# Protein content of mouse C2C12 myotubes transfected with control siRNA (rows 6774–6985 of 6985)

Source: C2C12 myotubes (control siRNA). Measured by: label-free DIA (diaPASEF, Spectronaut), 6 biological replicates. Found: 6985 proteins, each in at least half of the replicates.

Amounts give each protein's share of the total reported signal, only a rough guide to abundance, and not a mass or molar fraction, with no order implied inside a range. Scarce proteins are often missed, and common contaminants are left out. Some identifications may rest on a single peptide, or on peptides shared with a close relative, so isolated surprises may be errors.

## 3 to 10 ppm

| symbol | protein |
| --- | --- |
| Abl2 | Tyrosine-protein kinase ABL2 |
| Abtb1 | Ankyrin repeat and BTB/POZ domain-containing protein 1 |
| Acap2 | Arf-GAP with coiled-coil, ANK repeat and PH domain-containing protein 2 |
| Als2cl | ALS2 C-terminal-like protein |
| Ascc1 | Activating signal cointegrator 1 complex subunit 1 |
| Birc5 | Baculoviral IAP repeat-containing protein 5 |
| Ccdc186 | Coiled-coil domain-containing protein 186 |
| Ckap2 | Cytoskeleton-associated protein 2 |
| Cyfip2 | Cytoplasmic FMR1-interacting protein 2 |
| Cyp2d22 | Cytochrome P450 CYP2D22 |
| Dnajb9 | DnaJ homolog subfamily B member 9 |
| Egr1/Egr2/Egr3 | Early growth response protein 1 |
| Fpgt | Fucose-1-phosphate guanylyltransferase |
| Fstl3 | Follistatin-related protein 3 |
| Gne | Bifunctional UDP-N-acetylglucosamine 2-epimerase/N-acetylmannosamine kinase |
| Gnptab | N-acetylglucosamine-1-phosphotransferase subunits alpha/beta |
| Kdm6a | Lysine-specific demethylase 6A |
| Kif11 | Kinesin-like protein KIF11 |
| Kif20a | Kinesin-like protein KIF20A |
| LRWD1 | Leucine-rich repeat and WD repeat-containing protein 1 |
| Mast2 | Microtubule-associated serine/threonine-protein kinase 2 |
| Ncoa2 | Nuclear receptor coactivator 2 |
| Ndufb2 | NADH dehydrogenase [ubiquinone] 1 beta subcomplex subunit 2, mitochondrial |
| Nfatc2ip | NFATC2-interacting protein |
| Nudt14 | Uridine diphosphate glucose pyrophosphatase NUDT14 |
| Nudt16 | U8 snoRNA-decapping enzyme |
| Olfml3 | Olfactomedin-like protein 3 |
| Plek | Pleckstrin |
| Plekhg2 | Pleckstrin homology domain-containing family G member 2 |
| Pmf1 | Polyamine-modulated factor 1 |
| Ppp2r2d | Serine/threonine-protein phosphatase 2A 55 kDa regulatory subunit B delta isoform |
| Prmt7 | Protein arginine N-methyltransferase 7 |
| Q3TTL0 | Uncharacterized protein C3orf38 homolog |
| Q9D7E4 | UPF0449 protein C19orf25 homolog |
| Rapgef2 | Rap guanine nucleotide exchange factor 2 |
| Rbm4b | RNA-binding protein 4B |
| Rcbtb2 | RCC1 and BTB domain-containing protein 2 |
| Rhobtb3 | Rho-related BTB domain-containing protein 3 |
| Rpgrip1l | Protein fantom |
| Rsbn1 | Lysine-specific demethylase 9 |
| Slc41a2 | Solute carrier family 41 member 2 |
| Smim1 | Small integral membrane protein 1 |
| Syt13 | Synaptotagmin-13 |
| Tbc1d7 | TBC1 domain family member 7 |
| Trak1 | Trafficking kinesin-binding protein 1 |
| Trps1 | Zinc finger transcription factor Trps1 |
| Trub2 | Pseudouridylate synthase TRUB2, mitochondrial |
| Tsc22d3 | TSC22 domain family protein 3 |
| Uhrf1bp1 | UHRF1 (ICBP90)-binding protein 1 |
| Ulk1 | Serine/threonine-protein kinase ULK1 |
| Usp48 | Ubiquitin carboxyl-terminal hydrolase 48 |
| Zbtb21 | Zinc finger and BTB domain-containing 21 |
| Zfp62 | Zinc finger protein 62 |
| Znf131 | Zinc finger protein 131 |
| Znf629 | Zinc finger protein 629 |
| Zwint | Outer kinetochore KNL1 complex subunit ZWINT |

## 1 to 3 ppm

| gene name | description |
| --- | --- |
| 2700097O09Rik | RIKEN cDNA 2700097O09 gene |
| Ackr3 | Atypical chemokine receptor 3 |
| Adam19 | Disintegrin and metalloproteinase domain-containing protein 19 |
| Angptl6 | Angiopoietin-related protein 6 |
| Arhgef18 | Rho guanine nucleotide exchange factor 18 |
| Bcor | BCL-6 corepressor |
| Bmal1 | Basic helix-loop-helix ARNT-like protein 1 |
| Capn7 | Calpain-7 |
| Ccdc8 | Coiled-coil domain-containing protein 8 homolog |
| Ccndbp1 | Cyclin-D1-binding protein 1 |
| Ccs | Copper chaperone for superoxide dismutase |
| Cdk16 | Cyclin-dependent kinase 16 |
| Cdk6 | Cyclin-dependent kinase 6 |
| CEFIP | Cardiac-enriched FHL2-interacting protein |
| Cep192 | Centrosomal protein 192 |
| Chaf1a | Chromatin assembly factor 1 subunit A |
| Chpf | Chondroitin sulfate synthase 2 |
| Chuk | Inhibitor of nuclear factor kappa-B kinase subunit alpha |
| Cir1 | Corepressor interacting with RBPJ 1 |
| Cmtm7 | CKLF-like MARVEL transmembrane domain-containing protein 7 |
| Crtc1 | CREB-regulated transcription coactivator 1 |
| Crybg1 | Crystallin beta-gamma domain-containing 1 |
| Csdc2 | Cold shock domain-containing protein C2 |
| Csgalnact1 | Chondroitin sulfate N-acetylgalactosaminyltransferase 1 |
| Cxcr4 | C-X-C chemokine receptor type 4 |
| Dcun1d5 | DCN1-like protein 5 |
| Def8 | Differentially expressed in FDCP 8 |
| Dhx34 | Probable ATP-dependent RNA helicase DHX34 |
| Dis3l | DIS3-like exonuclease 1 |
| Dock5 | Dedicator of cytokinesis protein 5 |
| Dtd1 | D-aminoacyl-tRNA deacylase 1 |
| Dus2 | tRNA-dihydrouridine(20) synthase [NAD(P)+]-like |
| Dynap | Dynactin-associated protein |
| Ect2 | Protein ECT2 |
| Eef1akmt1 | EEF1A lysine methyltransferase 1 |
| Eef2k | Eukaryotic elongation factor 2 kinase |
| Emsy | BRCA2-interacting transcriptional repressor EMSY |
| Fam118b | Protein FAM118B |
| Fam193a | Protein FAM193A |
| Fbln5 | Fibulin-5 |
| Fbxo4 | F-box only protein 4 |
| Ferry3 | FERRY endosomal RAB5 effector complex subunit 3 |
| Fmc1 | Protein FMC1 homolog |
| Frmd6 | FERM domain-containing protein 6 |
| Gab1 | GRB2-associated-binding protein 1 |
| Ggnbp2 | Gametogenetin-binding protein 2 |
| Ginm1 | Glycoprotein integral membrane protein 1 |
| Gmpr | GMP reductase 1 |
| Gprin3 | G protein-regulated inducer of neurite outgrowth 3 |
| Gpsm1 | G-protein-signaling modulator 1 |
| Gtf2ird1 | General transcription factor II-I repeat domain-containing protein 1 |
| Hddc3 | Guanosine-3',5'-bis(diphosphate) 3'-pyrophosphohydrolase MESH1 |
| Hmbox1 | Homeobox-containing protein 1 |
| Ift122 | Intraflagellar transport protein 122 homolog |
| Ift22 | Intraflagellar transport protein 22 homolog |
| Inhca | Inhibitor of carbonic anhydrase |
| Inpp4b | Type II inositol 3,4-bisphosphate 4-phosphatase |
| Iqcj-Schip1/Schip1 | IQCJ-SCHIP1 readthrough transcript protein |
| Kat8 | Histone acetyltransferase KAT8 |
| Katnbl1 | KATNB1-like protein 1 |
| Kdm2b | Lysine-specific demethylase 2B |
| Kif16b | Kinesin-like protein KIF16B |
| Kif21a | Kinesin-like protein KIF21A |
| Kmt5b | Histone-lysine N-methyltransferase KMT5B |
| Kntc1 | Kinetochore-associated protein 1 |
| Lamb3 | Laminin subunit beta-3 |
| Limd2 | LIM domain-containing protein 2 |
| Lrig1 | Leucine-rich repeats and immunoglobulin-like domains protein 1 |
| Lrrc8d | Volume-regulated anion channel subunit LRRC8D |
| Lrrk2 | Leucine-rich repeat serine/threonine-protein kinase 2 |
| Lzts1 | Leucine zipper putative tumor suppressor 1 |
| Map3k7 | Mitogen-activated protein kinase kinase kinase 7 |
| Mapre2 | Microtubule-associated protein RP/EB family member 2 |
| Max | Protein max |
| Mettl2 | tRNA N(3)-cytidine methyltransferase METTL2 |
| Mfap4 | Microfibril-associated glycoprotein 4 |
| Mif4gd | MIF4G domain-containing protein |
| Mtmr10 | Myotubularin-related protein 10 |
| Mtr | Methionine synthase |
| Myo6 | Unconventional myosin-VI |
| Ncaph2 | Condensin-2 complex subunit H2 |
| Nfkbib | NF-kappa-B inhibitor beta |
| Nprl2 | GATOR1 complex protein NPRL2 |
| Nr2c2 | Nuclear receptor subfamily 2 group C member 2 |
| Nsrp1 | Nuclear speckle splicing regulatory protein 1 |
| Pcgf2 | Polycomb group RING finger protein 2 |
| Pdss1 | All trans-polyprenyl-diphosphate synthase PDSS1 |
| Phf8 | Histone lysine demethylase PHF8 |
| Pik3cb | Phosphatidylinositol 4,5-bisphosphate 3-kinase catalytic subunit beta isoform |
| Pikfyve | 1-phosphatidylinositol 3-phosphate 5-kinase |
| Pnpla2 | Patatin-like phospholipase domain-containing protein 2 |
| Pold2 | DNA polymerase delta subunit 2 |
| Ppp2r3d | Serine/threonine-protein phosphatase 2A regulatory subunit B'' subunit delta |
| Psmg1 | Proteasome assembly chaperone 1 |
| Q0VG49 | Uncharacterized protein C15orf61 homolog |
| Q9CWU4 | UPF0690 protein C1orf52 homolog |
| R3hdm4 | R3H domain-containing protein 4 |
| Rab3d | Ras-related protein Rab-3D |
| Rbck1 | RanBP-type and C3HC4-type zinc finger-containing protein 1 |
| Rbmx2 | RNA-binding motif protein, X-linked 2 |
| Rchy1 | RING finger and CHY zinc finger domain-containing protein 1 |
| Rel | Proto-oncogene c-Rel |
| Resf1 | Retroelement silencing factor 1 |
| Rlf | Rearranged L-myc fusion sequence |
| Rnf114 | E3 ubiquitin-protein ligase RNF114 |
| Rnf149 | E3 ubiquitin-protein ligase RNF149 |
| Rpia | Ribose-5-phosphate isomerase |
| Rsbn1l | Round spermatid basic protein 1-like |
| Selenos | Selenoprotein S |
| Septin6 | Septin-6 |
| Sh3bp2 | SH3 domain-binding protein 2 |
| Siae | Sialate O-acetylesterase |
| Slc25a27 | Mitochondrial uncoupling protein 4 |
| Smcr8 | Guanine nucleotide exchange protein SMCR8 |
| Smurf2 | E3 ubiquitin-protein ligase SMURF2 |
| Snrnp48 | U11/U12 small nuclear ribonucleoprotein 48 kDa protein |
| Sp1 | Transcription factor Sp1 |
| Sp2 | Transcription factor Sp2 |
| Spp1 | Osteopontin |
| Ssc5d | Soluble scavenger receptor cysteine-rich domain-containing protein SSC5D |
| Tacc3 | Transforming acidic coiled-coil-containing protein 3 |
| Tango6 | Transport and Golgi organization protein 6 homolog |
| Tatdn3 | Putative deoxyribonuclease TATDN3 |
| Tmem242 | Transmembrane protein 242 |
| Tmem67 | Meckelin |
| Tnrc6c | Trinucleotide repeat-containing gene 6C protein |
| Ttf1 | Transcription termination factor 1 |
| Tubgcp6 | Gamma-tubulin complex component 6 |
| Ubr7 | Putative E3 ubiquitin-protein ligase UBR7 |
| Ulbp1 | UL16-binding protein 1 |
| Uri1 | Unconventional prefoldin RPB5 interactor |
| Usp45 | Ubiquitin carboxyl-terminal hydrolase 45 |
| Vangl1 | Vang-like protein 1 |
| Wdhd1 | WD repeat and HMG-box DNA-binding protein 1 |
| Xdh | Xanthine dehydrogenase/oxidase |
| Yaf2 | YY1-associated factor 2 |
| Zc3h10 | Zinc finger CCCH domain-containing protein 10 |
| Zdhhc12 | Palmitoyltransferase ZDHHC12 |
| Zdhhc6 | Palmitoyltransferase ZDHHC6 |
| Zfp384 | Zinc finger protein 384 |
| Zfp869 | Zinc finger protein 869 |
| Znf143/Znf76 | Zinc finger protein 143 |
| Znf22 | Zinc finger protein 22 |
| Znf516 | Zinc finger protein 516 |
| Znf668 | Zinc finger protein 668 |

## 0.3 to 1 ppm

| gene | protein name |
| --- | --- |
| Cystm1 | Cysteine-rich and transmembrane domain-containing protein 1 |
| Ing1 | Inhibitor of growth protein 1 |
| Npat | Protein NPAT |
| Nr2c1 | Nuclear receptor subfamily 2 group C member 1 |
| Pbx2 | Pre-B-cell leukemia transcription factor 2 |
| Ppp6r2 | Serine/threonine-protein phosphatase 6 regulatory subunit 2 |
| Rnf14 | E3 ubiquitin-protein ligase RNF14 |
| Saysd1 | SAYSvFN domain-containing protein 1 |
| Spdl1 | Protein Spindly |
| Tctn1 | Tectonic-1 |
| Tmem39b | Transmembrane protein 39B |